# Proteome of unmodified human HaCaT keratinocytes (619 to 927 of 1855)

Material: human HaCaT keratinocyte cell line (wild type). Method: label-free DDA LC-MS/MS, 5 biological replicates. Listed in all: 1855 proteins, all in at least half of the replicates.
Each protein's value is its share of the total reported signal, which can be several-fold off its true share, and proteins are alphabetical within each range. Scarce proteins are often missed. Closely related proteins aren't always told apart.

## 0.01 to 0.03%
• AASDHPPT L-aminoadipate-semialdehyde dehydrogenase-phosphopantetheinyl transferase
• ABCF2 ATP-binding cassette sub-family F member 2
• ABI1 Abl interactor 1
• ABRACL Costars family protein ABRACL
• ADAM10 Disintegrin and metalloproteinase domain-containing protein 10
• ADSS2 Adenylosuccinate synthetase isozyme 2
• AFAP1L2 Actin filament-associated protein 1-like 2
• AGPS Alkyldihydroxyacetonephosphate synthase, peroxisomal
• AHSA1 Activator of 90 kDa heat shock protein ATPase homolog 1
• AIP AH receptor-interacting protein
• AK1 Adenylate kinase isoenzyme 1
• AK2 Adenylate kinase 2, mitochondrial
• AK4 Adenylate kinase 4, mitochondrial
• AKR1A1 Aldo-keto reductase family 1 member A1
• AKR7A2 Aflatoxin B1 aldehyde reductase member 2
• ALDH7A1 Alpha-aminoadipic semialdehyde dehydrogenase
• ALPG/ALPP Alkaline phosphatase, germ cell type
• ALYREF THO complex subunit 4
• ANP32A Acidic leucine-rich nuclear phosphoprotein 32 family member A
• ANXA7 Annexin A7
• AP2A1 AP-2 complex subunit alpha-1
• APEX1 DNA repair nuclease/redox regulator APEX1
• ARHGAP1 Rho GTPase-activating protein 1
• ARPC1B Actin-related protein 2/3 complex subunit 1B
• ATAD3A/ATAD3C ATPase family AAA domain-containing protein 3A
• ATG3 Ubiquitin-like-conjugating enzyme ATG3
• ATP5MG ATP synthase F(0) complex subunit g, mitochondrial
• ATP6V1B2 V-type proton ATPase subunit B, brain isoform
• BAG6 Large proline-rich protein BAG6
• BANF1 Barrier-to-autointegration factor
• BAZ1B Tyrosine-protein kinase BAZ1B
• BCAM Basal cell adhesion molecule
• BCCIP BRCA2 and CDKN1A-interacting protein
• BLVRB Flavin reductase (NADPH)
• BOLA2 BolA-like protein 2
• BROX BRO1 domain-containing protein BROX
• BSG Basigin
• BTF3 Transcription factor BTF3
• CAP1 Adenylyl cyclase-associated protein 1
• CAST Calpastatin
• CBX3 Chromobox protein homolog 3
• CCDC6 Coiled-coil domain-containing protein 6
• CDK1 Cyclin-dependent kinase 1
• CDK6 Cyclin-dependent kinase 6
• CDV3 Protein CDV3 homolog
• CEBPZ CCAAT/enhancer-binding protein zeta
• CHD4 Chromodomain-helicase-DNA-binding protein 4
• CISD1 CDGSH iron-sulfur domain-containing protein 1
• CKAP5 Cytoskeleton-associated protein 5
• CLUH Clustered mitochondria protein homolog
• CNBP CCHC-type zinc finger nucleic acid binding protein
• COASY Bifunctional coenzyme A synthase
• COMT Catechol O-methyltransferase
• COPG1 Coatomer subunit gamma-1
• COPS7A COP9 signalosome complex subunit 7a
• CORO1B Coronin-1B
• COX5A Cytochrome c oxidase subunit 5A, mitochondrial
• CPNE1 Copine-1
• CPSF3 Cleavage and polyadenylation specificity factor subunit 3
• CPSF7 Cleavage and polyadenylation specificity factor subunit 7
• CPT1A Carnitine O-palmitoyltransferase 1, liver isoform
• CRYBG1 Beta/gamma crystallin domain-containing protein 1
• CSDE1 Cold shock domain-containing protein E1
• CSNK1A1/CSNK1A1L Casein kinase I isoform alpha
• CTNNB1 Catenin beta-1
• CTPS1 CTP synthase 1
• CYB5A Cytochrome b5
• CYB5R1 NADH-cytochrome b5 reductase 1
• CYP2S1 Cytochrome P450 2S1
• DAP3 Small ribosomal subunit protein mS29
• DARS2 Aspartate--tRNA ligase, mitochondrial
• DAZAP1 DAZ-associated protein 1
• DCPS m7GpppX diphosphatase
• DCTN2 Dynactin subunit 2
• DDOST Dolichyl-diphosphooligosaccharide--protein glycosyltransferase 48 kDa subunit
• DDX46 Probable ATP-dependent RNA helicase DDX46
• DDX56 Probable ATP-dependent RNA helicase DDX56
• DGKA Diacylglycerol kinase alpha
• DLAT Dihydrolipoyllysine-residue acetyltransferase component of pyruvate dehydrogenase complex, mitochondrial
• DNM2 Dynamin-2
• DSG3 Desmoglein-3
• DUT Deoxyuridine 5'-triphosphate nucleotidohydrolase, mitochondrial
• DYNC2H1 Cytoplasmic dynein 2 heavy chain 1
• EBP 3-beta-hydroxysteroid-Delta(8),Delta(7)-isomerase
• ECI1 Enoyl-CoA delta isomerase 1, mitochondrial
• EDC4 Enhancer of mRNA-decapping protein 4
• EEF1E1 Eukaryotic translation elongation factor 1 epsilon-1
• EHD2 EH domain-containing protein 2
• EHD4 EH domain-containing protein 4
• EIF1/EIF1B Eukaryotic translation initiation factor 1
• EIF2A Eukaryotic translation initiation factor 2A
• EIF2AK2 Interferon-induced, double-stranded RNA-activated protein kinase
• EIF2S1 Eukaryotic translation initiation factor 2 subunit 1
• EIF3G Eukaryotic translation initiation factor 3 subunit G
• EIF3J Eukaryotic translation initiation factor 3 subunit J
• EIF4A2 Eukaryotic initiation factor 4A-II
• EIF4A3 Eukaryotic initiation factor 4A-III
• EIF4G2 Eukaryotic translation initiation factor 4 gamma 2
• EIF5 Eukaryotic translation initiation factor 5
• EIF5B Eukaryotic translation initiation factor 5B
• EIF6 Eukaryotic translation initiation factor 6
• ELOB Elongin-B
• EML4 Echinoderm microtubule-associated protein-like 4
• EPS8L1 Epidermal growth factor receptor kinase substrate 8-like protein 1
• ERP44 Endoplasmic reticulum resident protein 44
• ESD S-formylglutathione hydrolase
• ETF1 Eukaryotic peptide chain release factor subunit 1
• ETFA Electron transfer flavoprotein subunit alpha, mitochondrial
• ETHE1 Persulfide dioxygenase ETHE1, mitochondrial
• EVPL Envoplakin
• EXOSC2 Exosome complex component RRP4
• FAHD1 Oxaloacetate tautomerase FAHD1, mitochondrial
• FARSA Phenylalanine--tRNA ligase alpha subunit
• FARSB Phenylalanine--tRNA ligase beta subunit
• FKBP9 Peptidyl-prolyl cis-trans isomerase FKBP9
• GARS1 Glycine--tRNA ligase
• GART Trifunctional purine biosynthetic protein adenosine-3
• GIPC1 PDZ domain-containing protein GIPC1
• GLO1 Lactoylglutathione lyase
• GLRX3 Glutaredoxin-3
• GNPDA1/GNPDA2 Glucosamine-6-phosphate deaminase 1
• GSPT1 Eukaryotic peptide chain release factor GTP-binding subunit ERF3A
• GSTO1 Glutathione S-transferase omega-1
• GTF2F2 General transcription factor IIF subunit 2
• GTF2I General transcription factor II-I
• GTPBP4 GTP-binding protein 4
• H1-1 Histone H1.1
• H1-10 Histone H1.10
• HADHB Trifunctional enzyme subunit beta, mitochondrial
• HMGB2 High mobility group protein B2
• HMGCS1 Hydroxymethylglutaryl-CoA synthase, cytoplasmic
• HNRNPAB Heterogeneous nuclear ribonucleoprotein A/B
• HNRNPH3 Heterogeneous nuclear ribonucleoprotein H3
• HYOU1 Hypoxia up-regulated protein 1
• IDH3B Isocitrate dehydrogenase [NAD] subunit beta, mitochondrial
• IFITM3/IFITM1/IFITM2 Interferon-induced transmembrane protein 3
• IL18 Interleukin-18
• KHDRBS1/KHDRBS3/KHDRBS2 KH domain-containing, RNA-binding, signal transduction-associated protein 1
• KIF5B Kinesin-1 heavy chain
• KPNA1 Importin subunit alpha-5
• KPNA4 Importin subunit alpha-3
• KRT10 Keratin, type I cytoskeletal 10
• LAD1 Ladinin-1
• LAMP2 Lysosome-associated membrane glycoprotein 2
• LETM1 Mitochondrial proton/calcium exchanger protein
• LMAN1 Protein ERGIC-53
• LMNB1 Lamin-B1
• LRRC47 Leucine-rich repeat-containing protein 47
• MANF Mesencephalic astrocyte-derived neurotrophic factor
• MARCKS Myristoylated alanine-rich C-kinase substrate
• MARS1 Methionine--tRNA ligase, cytoplasmic
• MCMBP Mini-chromosome maintenance complex-binding protein
• MCU Calcium uniporter protein, mitochondrial
• METAP1 Methionine aminopeptidase 1
• MISP Mitotic interactor and substrate of PLK1
• MRPL12 Large ribosomal subunit protein bL12m
• MRPL43 Large ribosomal subunit protein mL43
• MRPS7 Small ribosomal subunit protein uS7m
• MSH2 DNA mismatch repair protein Msh2
• MT-CO2 Cytochrome c oxidase subunit 2
• MTAP S-methyl-5'-thioadenosine phosphorylase
• MTREX Exosome RNA helicase MTR4
• MYO1C Unconventional myosin-Ic
• MYO1E Unconventional myosin-Ie
• MYO6 Unconventional myosin-VI
• NANS N-acetylneuraminate-9-phosphate synthase
• NAP1L4 Nucleosome assembly protein 1-like 4
• NCBP1 Nuclear cap-binding protein subunit 1
• NDRG3 Protein NDRG3
• NDUFS2 NADH dehydrogenase [ubiquinone] iron-sulfur protein 2, mitochondrial
• NELFA Negative elongation factor A
• NHERF1 Na(+)/H(+) exchange regulatory cofactor NHE-RF1
• NIBAN2 Protein Niban 2
• NIPSNAP3A Protein NipSnap homolog 3A
• NLRP2 NACHT, LRR and PYD domains-containing protein 2
• NOC4L Nucleolar complex protein 4 homolog
• NUDT15 Nucleotide triphosphate diphosphatase NUDT15
• NUDT5 ADP-sugar pyrophosphatase
• NXN Nucleoredoxin
• OLA1 Obg-like ATPase 1
• OPA1 Dynamin-like GTPase OPA1, mitochondrial
• PABPC4 Polyadenylate-binding protein 4
• PABPN1 Polyadenylate-binding protein 2
• PARK7 Parkinson disease protein 7
• PDCD10 Programmed cell death protein 10
• PDHA1 Pyruvate dehydrogenase E1 component subunit alpha, somatic form, mitochondrial
• PDIA4 Protein disulfide-isomerase A4
• PEX14 Peroxisomal membrane protein PEX14
• PFDN2 Prefoldin subunit 2
• PFDN4 Prefoldin subunit 4
• PFDN5 Prefoldin subunit 5
• PFDN6 Prefoldin subunit 6
• PITPNB Phosphatidylinositol transfer protein beta isoform
• PKP2 Plakophilin-2
• PLCB3 1-phosphatidylinositol 4,5-bisphosphate phosphodiesterase beta-3
• PLRG1 Pleiotropic regulator 1
• PNPO Pyridoxine-5'-phosphate oxidase
• POF1B Protein POF1B
• POP1 Ribonucleases P/MRP protein subunit POP1
• PPFIA3 Liprin-alpha-3
• PPIF Peptidyl-prolyl cis-trans isomerase F, mitochondrial
• PPP1CC Serine/threonine-protein phosphatase PP1-gamma catalytic subunit
• PPP6R3 Serine/threonine-protein phosphatase 6 regulatory subunit 3
• PRDX3 Thioredoxin-dependent peroxide reductase, mitochondrial
• PRIM2 DNA primase large subunit
• PRMT1 Protein arginine N-methyltransferase 1
• PRNP Major prion protein
• PSMA2 Proteasome subunit alpha type-2
• PSMB2 Proteasome subunit beta type-2
• PSMB8 Proteasome subunit beta type-8
• PSMC3 26S proteasome regulatory subunit 6A
• PSMC4 26S proteasome regulatory subunit 6B
• PSMC5 26S proteasome regulatory subunit 8
• PSMD12 26S proteasome non-ATPase regulatory subunit 12
• PSMD3 26S proteasome non-ATPase regulatory subunit 3
• PSMD6 26S proteasome non-ATPase regulatory subunit 6
• PSMD7 26S proteasome non-ATPase regulatory subunit 7
• PSME2 Proteasome activator complex subunit 2
• PSME3 Proteasome activator complex subunit 3
• PSMF1 Proteasome inhibitor PI31 subunit
• PUF60 Poly(U)-binding-splicing factor PUF60
• RAB10 Ras-related protein Rab-10
• RAB21 Ras-related protein Rab-21
• RAB25 Ras-related protein Rab-25
• RAB2A Ras-related protein Rab-2A
• RAB5C/RAB5B/RAB5A Ras-related protein Rab-5C
• RABL6 Rab-like protein 6
• RAC1/RAC3 Ras-related C3 botulinum toxin substrate 1
• RANBP2/RGPD4/RGPD3 E3 SUMO-protein ligase RanBP2
• RANBP3 Ran-binding protein 3
• RBM4 RNA-binding protein 4
• RECQL ATP-dependent DNA helicase Q1
• RHOA/RHOC Transforming protein RhoA
• RPL17 Large ribosomal subunit protein uL22
• RPL26L1/RPL26 Ribosomal protein uL24-like
• RPL32 Large ribosomal subunit protein eL32
• RPS17 Small ribosomal subunit protein eS17
• RPS23 Small ribosomal subunit protein uS12
• RPS24 Small ribosomal subunit protein eS24
• RRM1 Ribonucleoside-diphosphate reductase large subunit
• RTRAF RNA transcription, translation and transport factor protein
• S100A14 Protein S100-A14
• S100A6 Protein S100-A6
• SAR1A/SAR1B Small COPII coat GTPase SAR1A
• SARG Specifically androgen-regulated gene protein
• SARS1 Serine--tRNA ligase, cytoplasmic
• SBDS Ribosome maturation protein SBDS
• SEC14L2 SEC14-like protein 2
• SEC24C Protein transport protein Sec24C
• SEC31A Protein transport protein Sec31A
• SEPTIN2 Septin-2
• SEPTIN8 Septin-8
• SF3A1 Splicing factor 3A subunit 1
• SF3A3 Splicing factor 3A subunit 3
• SHMT1 Serine hydroxymethyltransferase, cytosolic
• SLC25A13 Electrogenic aspartate/glutamate antiporter SLC25A13, mitochondrial
• SLFN5 Schlafen family member 5
• SMC3 Structural maintenance of chromosomes protein 3
• SMC4 Structural maintenance of chromosomes protein 4
• SMU1 WD40 repeat-containing protein SMU1
• SNRNP70 U1 small nuclear ribonucleoprotein 70 kDa
• SNRPA1 U2 small nuclear ribonucleoprotein A
• SNRPD2 Small nuclear ribonucleoprotein Sm D2
• SNU13 NHP2-like protein 1
• SNX1 Sorting nexin-1
• SOD2 Superoxide dismutase [Mn], mitochondrial
• SRP14 Signal recognition particle 14 kDa protein
• SRP9 Signal recognition particle 9 kDa protein
• SRSF1 Serine/arginine-rich splicing factor 1
• SRSF2 Serine/arginine-rich splicing factor 2
• STK24 Serine/threonine-protein kinase 24
• STMN1 Stathmin
• SUGT1 Protein SGT1 homolog
• SUMF2 Inactive C-alpha-formylglycine-generating enzyme 2
• SURF4 Surfeit locus protein 4
• SWAP70 Switch-associated protein 70
• TAPBP Tapasin
• TAX1BP3 Tax1-binding protein 3
• TECR Very-long-chain enoyl-CoA reductase
• TH Tyrosine 3-monooxygenase
• THOP1 Thimet oligopeptidase
• TM9SF2 Transmembrane 9 superfamily member 2
• TMOD3 Tropomodulin-3
• TMSB4X Thymosin beta-4
• TNPO1 Transportin-1
• TOMM34 Mitochondrial import receptor subunit TOM34
• TOMM70 Mitochondrial import receptor subunit TOM70
• TPM1 Tropomyosin alpha-1 chain
• TPT1 Translationally-controlled tumor protein
• TTLL12 Tubulin--tyrosine ligase-like protein 12
• TXLNA Alpha-taxilin
• TXNRD1 Thioredoxin reductase 1, cytoplasmic
• U2AF2 Splicing factor U2AF 65 kDa subunit
• U2SURP U2 snRNP-associated SURP motif-containing protein
• UBE2L3 Ubiquitin-conjugating enzyme E2 L3
• UBE2V1 Ubiquitin-conjugating enzyme E2 variant 1
• UBQLN1/UBQLN2 Ubiquilin-1
• UBQLN4 Ubiquilin-4
• UBXN1 UBX domain-containing protein 1
• UCHL3 Ubiquitin carboxyl-terminal hydrolase isozyme L3
• UGP2 UTP--glucose-1-phosphate uridylyltransferase
• UMPS Uridine 5'-monophosphate synthase
• WDHD1 WD repeat and HMG-box DNA-binding protein 1
• WDR43 WD repeat-containing protein 43
• XPO7 Exportin-7
• XRN2 5'-3' exoribonuclease 2
• YBX3 Y-box-binding protein 3
• YTHDF2 YTH domain-containing family protein 2
• ZNF326 DBIRD complex subunit ZNF326